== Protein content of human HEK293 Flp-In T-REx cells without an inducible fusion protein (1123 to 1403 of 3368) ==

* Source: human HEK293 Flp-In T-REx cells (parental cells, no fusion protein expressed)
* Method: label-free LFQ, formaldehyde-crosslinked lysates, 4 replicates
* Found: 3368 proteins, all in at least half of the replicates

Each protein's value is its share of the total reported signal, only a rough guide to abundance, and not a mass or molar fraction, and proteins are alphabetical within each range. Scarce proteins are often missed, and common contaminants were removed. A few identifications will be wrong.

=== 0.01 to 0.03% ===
AASDHPPT (L-aminoadipate-semialdehyde dehydrogenase-phosphopantetheinyl transferase); ACOT13 (Acyl-coenzyme A thioesterase 13); ACP1 (Low molecular weight phosphotyrosine protein phosphatase); ACSL1 (Long-chain-fatty-acid--CoA ligase 1); AFG2A (ATPase family gene 2 protein homolog A); AHCYL1 (S-adenosylhomocysteine hydrolase-like protein 1); AIMP2 (Aminoacyl tRNA synthase complex-interacting multifunctional protein 2); ALCAM (CD166 antigen); ALDH1A2 (Retinal dehydrogenase 2); ANP32E (Acidic leucine-rich nuclear phosphoprotein 32 family member E); ANXA11 (Annexin A11).
ANXA7 (Annexin A7); AP1M1 (AP-1 complex subunit mu-1); ARL8B (ADP-ribosylation factor-like protein 8B); ATAD1 (Outer mitochondrial transmembrane helix translocase); ATL2 (Atlastin-2); ATP5F1EP2/ATP5F1E (ATP synthase subunit epsilon-like protein, mitochondrial); ATP5PF (ATP synthase peripheral stalk subunit F6, mitochondrial); ATPAF1 (ATP synthase mitochondrial F1 complex assembly factor 1); BASP1 (Brain acid soluble protein 1); BCKDHA (2-oxoisovalerate dehydrogenase subunit alpha, mitochondrial); BPNT1 (3'(2'),5'-bisphosphate nucleotidase 1).
BTF3L4 (Transcription factor BTF3 homolog 4); BZW2 (eIF5-mimic protein 1); CAST (Calpastatin); CBS (Cystathionine beta-synthase); CCDC124 (Coiled-coil domain-containing protein 124); CDK4 (Cyclin-dependent kinase 4); CIAPIN1 (Anamorsin); CNDP2 (Cytosolic non-specific dipeptidase); COPS3 (COP9 signalosome complex subunit 3); COPZ1 (Coatomer subunit zeta-1); COX17 (Cytochrome c oxidase copper chaperone).
CSTB (Cystatin-B); CTSC (Dipeptidyl peptidase 1); CUL1 (Cullin-1); CUL2 (Cullin-2); DBNL (Drebrin-like protein); DDRGK1 (DDRGK domain-containing protein 1); DDT/DDTL (D-dopachrome decarboxylase); DDX19A/DDX19B (ATP-dependent RNA helicase DDX19A); DHCR7 (7-dehydrocholesterol reductase); DHTKD1 (2-oxoadipate dehydrogenase complex component E1); DIABLO (Diablo IAP-binding mitochondrial protein).
DIS3 (Exosome complex exonuclease RRP44); DNAJA2 (DnaJ homolog subfamily A member 2); DSTN (Destrin); EDF1 (Endothelial differentiation-related factor 1); EIF2A (Eukaryotic translation initiation factor 2A); EIF3M (Eukaryotic translation initiation factor 3 subunit M); EMC7 (Endoplasmic reticulum membrane protein complex subunit 7); EML4 (Echinoderm microtubule-associated protein-like 4); EPB41 (Protein 4.1); FAHD1 (Oxaloacetate tautomerase FAHD1, mitochondrial); FAM136A (Protein FAM136A).
FDXR (NADPH:adrenodoxin oxidoreductase, mitochondrial); GADD45GIP1 (Large ribosomal subunit protein mL64); GAPVD1 (GTPase-activating protein and VPS9 domain-containing protein 1); GOLIM4 (Golgi integral membrane protein 4); GSTK1 (Glutathione S-transferase kappa 1); GTF2I (General transcription factor II-I); H3BN98 (40S ribosomal protein S15a); HACL1 (2-hydroxyacyl-CoA lyase 1); HAX1 (HCLS1-associated protein X-1); HEXA (Beta-hexosaminidase subunit alpha); IQGAP2 (Ras GTPase-activating-like protein IQGAP2).
IRF2BP2 (Interferon regulatory factor 2-binding protein 2); KGD4 (Alpha-ketoglutarate dehydrogenase component 4); KIF11 (Kinesin-like protein KIF11); KIFBP (KIF-binding protein); LIN7C (Protein lin-7 homolog C); LRBA (Lipopolysaccharide-responsive and beige-like anchor protein); LRRC40 (Leucine-rich repeat-containing protein 40); LSS (Lanosterol synthase); M6PR (Cation-dependent mannose-6-phosphate receptor); MCMBP (Mini-chromosome maintenance complex-binding protein); MIPEP (Mitochondrial intermediate peptidase).
MOGS (Mannosyl-oligosaccharide glucosidase); MPST (3-mercaptopyruvate sulfurtransferase); MRPL23 (Large ribosomal subunit protein uL23m); MRPL41 (Large ribosomal subunit protein mL41); MRPL43 (Large ribosomal subunit protein mL43); MRPL46 (Large ribosomal subunit protein mL46); MRPL47 (Large ribosomal subunit protein uL29m); MRPS16 (Small ribosomal subunit protein bS16m); MRPS17 (Small ribosomal subunit protein uS17m); MRPS2 (Small ribosomal subunit protein uS2m); MRPS25 (Small ribosomal subunit protein mS25).
MRPS35 (Small ribosomal subunit protein mS35); MRPS6 (Small ribosomal subunit protein bS6m); MSN (Moesin); NAA50 (N-alpha-acetyltransferase 50); NANS (N-acetylneuraminate-9-phosphate synthase); NCAPH (Condensin complex subunit 2); NCSTN (Nicastrin); NDUFB9 (NADH dehydrogenase [ubiquinone] 1 beta subcomplex subunit 9); NDUFS7 (NADH dehydrogenase [ubiquinone] iron-sulfur protein 7, mitochondrial); NENF (Neudesin); NLN (Neurolysin, mitochondrial).
NMT1 (Glycylpeptide N-tetradecanoyltransferase 1); NUP93 (Nuclear pore complex protein Nup93); OSBP (Oxysterol-binding protein 1); OXA1L (Mitochondrial inner membrane protein OXA1L); PDCD4 (Programmed cell death protein 4); PDHX (Pyruvate dehydrogenase protein X component, mitochondrial); PEX14 (Peroxisomal membrane protein PEX14); PIN4 (Peptidyl-prolyl cis-trans isomerase NIMA-interacting 4); PKN2 (Serine/threonine-protein kinase N2); POGLUT3 (Protein O-glucosyltransferase 3); PPID (Peptidyl-prolyl cis-trans isomerase D).
PREP (Prolyl endopeptidase); PSPH (Phosphoserine phosphatase); PTGFRN (Prostaglandin F2 receptor negative regulator); PTK7 (Inactive tyrosine-protein kinase 7); PTPN11 (Tyrosine-protein phosphatase non-receptor type 11); QSOX2 (Sulfhydryl oxidase 2); RALA (Ras-related protein Ral-A); RBM12 (RNA-binding protein 12); RHOG (Rho-related GTP-binding protein RhoG); RPA2 (Replication protein A 32 kDa subunit); RPS28 (Small ribosomal subunit protein eS28).
SBDS (Ribosome maturation protein SBDS); SDF2L1 (Stromal cell-derived factor 2-like protein 1); SH3GL1 (Endophilin-A2); SKP1 (S-phase kinase-associated protein 1); SLC25A24 (Mitochondrial adenyl nucleotide antiporter SLC25A24); SMS (Spermine synthase); SNX3 (Sorting nexin-3); SOD1 (Superoxide dismutase [Cu-Zn]); SPCS1 (Signal peptidase complex subunit 1); SPCS3 (Signal peptidase complex subunit 3); SRPK1 (SRSF protein kinase 1).
SRSF7 (Serine/arginine-rich splicing factor 7); SUCLG2 (Succinate--CoA ligase [GDP-forming] subunit beta, mitochondrial); SUPV3L1 (ATP-dependent RNA helicase SUPV3L1, mitochondrial); SURF4 (Surfeit locus protein 4); TBC1D15 (TBC1 domain family member 15); TMED2 (Transmembrane emp24 domain-containing protein 2); TMED4 (Transmembrane emp24 domain-containing protein 4); TMEM33 (Transmembrane protein 33); TMX3 (Protein disulfide-isomerase TMX3); TPD52L2 (Tumor protein D54); TPR (Nucleoprotein TPR).
TTC1 (Tetratricopeptide repeat protein 1); UBA6 (Ubiquitin-like modifier-activating enzyme 6); UQCRB (Cytochrome b-c1 complex subunit 7); YWHAG (14-3-3 protein gamma); ZNF207 (BUB3-interacting and GLEBS motif-containing protein ZNF207).

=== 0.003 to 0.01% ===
ACAA1 (3-ketoacyl-CoA thiolase, peroxisomal); ACTA1/ACTC1/ACTG2/… (Actin, alpha skeletal muscle); ADRM1 (Proteasomal ubiquitin receptor ADRM1); AIP (AH receptor-interacting protein); AKR7A2 (Aflatoxin B1 aldehyde reductase member 2); AP3M1 (AP-3 complex subunit mu-1); API5 (Apoptosis inhibitor 5); ARMC1 (Armadillo repeat-containing protein 1); ARPC1A (Actin related protein 2/3 complex subunit 1A); ATP1B1 (Sodium/potassium-transporting ATPase subunit beta-1); ATP6AP1 (V-type proton ATPase subunit S1); AUP1 (Lipid droplet-regulating VLDL assembly factor AUP1); BANF1 (Barrier-to-autointegration factor); BAX (Apoptosis regulator BAX); BCS1L (Mitochondrial chaperone BCS1); CAPN2 (Calpain-2 catalytic subunit); CCDC51 (Mitochondrial potassium channel); CHP1 (Calcineurin B homologous protein 1); CIAO1 (Probable cytosolic iron-sulfur protein assembly protein CIAO1); CLIC4 (Chloride intracellular channel protein 4); CMPK1 (UMP-CMP kinase); CNOT1 (CCR4-NOT transcription complex subunit 1); CORO1C (Coronin-1C); CTBP1 (C-terminal-binding protein 1); CTNND1 (Catenin delta-1); CYB5R1 (NADH-cytochrome b5 reductase 1).
CYFIP1 (Cytoplasmic FMR1-interacting protein 1); DBT (Lipoamide acyltransferase component of branched-chain alpha-keto acid dehydrogenase complex, mitochondrial); DDX42 (ATP-dependent RNA helicase DDX42); DNAJC2 (DnaJ homolog subfamily C member 2); EIF4E (Eukaryotic translation initiation factor 4E); EIF4G3 (Eukaryotic translation initiation factor 4 gamma 3); ELOC (Elongin-C); ENAH (Protein enabled homolog); ERGIC1 (Endoplasmic reticulum-Golgi intermediate compartment protein 1); ETFDH (Electron transfer flavoprotein-ubiquinone oxidoreductase, mitochondrial); FAR1 (Fatty acyl-CoA reductase 1); FASTKD5 (FAST kinase domain-containing protein 5, mitochondrial); FKBP11 (Peptidyl-prolyl cis-trans isomerase FKBP11); FKBP2 (Peptidyl-prolyl cis-trans isomerase FKBP2); FUBP1 (Far upstream element-binding protein 1); FUBP3 (Far upstream element-binding protein 3); GGH (Gamma-glutamyl hydrolase); GNA11 (Guanine nucleotide-binding protein subunit alpha-11); GOLGA3 (Golgin subfamily A member 3); GOLGA5 (Golgin subfamily A member 5); GPT2 (Alanine aminotransferase 2); H0YC42 (Tumor protein D52); HAGH (Hydroxyacylglutathione hydrolase, mitochondrial); HBS1L (HBS1-like protein); HNRNPA0 (Heterogeneous nuclear ribonucleoprotein A0); HSPBP1 (Hsp70-binding protein 1).
IDH1 (Isocitrate dehydrogenase [NADP] cytoplasmic); ILF2 (Interleukin enhancer-binding factor 2); KCTD12 (BTB/POZ domain-containing protein KCTD12); KIF5C/KIF5A (Kinesin heavy chain isoform 5C); LCLAT1 (Lysocardiolipin acyltransferase 1); MAGT1 (Dolichyl-diphosphooligosaccharide--protein glycosyltransferase subunit MAGT1); MCAT (Malonyl-CoA-acyl carrier protein transacylase, mitochondrial); MGST1 (Microsomal glutathione S-transferase 1); MRPL1 (Large ribosomal subunit protein uL1m); MRPL17 (Large ribosomal subunit protein bL17m); MRPL2 (Large ribosomal subunit protein uL2m); MRPL20 (Large ribosomal subunit protein bL20m); MRPL22 (Large ribosomal subunit protein uL22m); MRPL27 (Large ribosomal subunit protein bL27m); MRPL3 (Large ribosomal subunit protein uL3m); MRPL9 (Large ribosomal subunit protein bL9m); MRPS18A (Large ribosomal subunit protein mL66); MRPS30 (Large ribosomal subunit protein mL65); MT-ATP8 (ATP synthase F(0) complex subunit 8); MTAP (S-methyl-5'-thioadenosine phosphorylase); MTX1 (Metaxin-1); MYG1 (MYG1 exonuclease); NAA25 (N-alpha-acetyltransferase 25, NatB auxiliary subunit); NDUFB7 (NADH dehydrogenase [ubiquinone] 1 beta subcomplex subunit 7); NDUFS5 (NADH dehydrogenase [ubiquinone] iron-sulfur protein 5); NDUFV2 (NADH dehydrogenase [ubiquinone] flavoprotein 2, mitochondrial).
NOB1 (RNA-binding protein NOB1); NRDC (Nardilysin); NSFL1C (NSFL1 cofactor p47); NTPCR (Cancer-related nucleoside-triphosphatase); NUP50 (Nuclear pore complex protein Nup50); PALS2 (Protein PALS2); PCCA (Propionyl-CoA carboxylase alpha chain, mitochondrial); PDCD2L (Programmed cell death protein 2-like); PFDN6 (Prefoldin subunit 6); PFN2 (Profilin); PGP (Glycerol-3-phosphate phosphatase); PLOD2 (Procollagen-lysine,2-oxoglutarate 5-dioxygenase 2); POLR2B (DNA-directed RNA polymerase II subunit RPB2); PPP2R5D (Serine/threonine-protein phosphatase 2A 56 kDa regulatory subunit delta isoform); PREB (Guanine nucleotide-exchange factor SEC12); PRKAR1A (cAMP-dependent protein kinase type I-alpha regulatory subunit); PRPF19 (Pre-mRNA-processing factor 19); PSMB7 (Proteasome subunit beta type-7); PTPA (Serine/threonine-protein phosphatase 2A activator); PTPN9 (Tyrosine-protein phosphatase non-receptor type 9); PYCR1 (Pyrroline-5-carboxylate reductase 1, mitochondrial); RAB3GAP2 (Rab3 GTPase-activating protein non-catalytic subunit); RAD50 (DNA repair protein RAD50); RANBP3 (Ran-binding protein 3); RBM4/RBM4B (RNA-binding protein 4); RBM8A (RNA-binding protein 8A).
RECQL (ATP-dependent DNA helicase Q1); RPL39P5/RPL39 (Putative ribosomal protein eL39-like 5); RRM2 (Ribonucleoside-diphosphate reductase subunit M2); SAMHD1 (Deoxynucleoside triphosphate triphosphohydrolase SAMHD1); SEC62 (Translocation protein SEC62); SKIC2 (Superkiller complex protein 2); SKIC3 (Superkiller complex protein 3); SLC39A14 (Metal cation symporter ZIP14); SNX1 (Sorting nexin-1); SNX27 (Sorting nexin-27); SNX6 (Sorting nexin-6); SPART (Spartin); STT3B (Dolichyl-diphosphooligosaccharide--protein glycosyltransferase subunit STT3B); STX8 (Syntaxin-8); TES (Testin); TIMM17B (Mitochondrial import inner membrane translocase subunit Tim17-B); TMTC3 (Protein O-mannosyl-transferase TMTC3); TOMM34 (Mitochondrial import receptor subunit TOM34); TRIM25 (E3 ubiquitin/ISG15 ligase TRIM25); TRIP13 (Pachytene checkpoint protein 2 homolog); TRIP6 (Thyroid receptor-interacting protein 6); TUBA1A/TUBA3D/TUBA3C/… (Tubulin alpha-1A chain); TYMS (Thymidylate synthase); UBXN4 (UBX domain-containing protein 4); UNC45A (Protein unc-45 homolog A); UQCR10 (Cytochrome b-c1 complex subunit 9).
USP24 (Ubiquitin carboxyl-terminal hydrolase 24); VPS26A (Vacuolar protein sorting-associated protein 26A); WNK1 (Serine/threonine-protein kinase WNK1).